Title: MSMEG_3942 (Adenylate kinase) in Mycolicibacterium smegmatis [A0QZ93]

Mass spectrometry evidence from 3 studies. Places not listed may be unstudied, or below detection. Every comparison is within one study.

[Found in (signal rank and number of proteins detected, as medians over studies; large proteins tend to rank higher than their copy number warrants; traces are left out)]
• cultured cells; #460 of 3600 (3 studies, 140 to 2200)

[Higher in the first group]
• heat shock 45 °C for 3 h vs 37 °C, wild type [Mycolicibacterium smegmatis MC2 155 cultures grown in 7H9 medium]: 3× (n=3)
• riboflavin supplementation vs none [Mycolicibacterium smegmatis wild-type cells grown to mid-log phase in 7H9 medium]: 1.5× (n=3)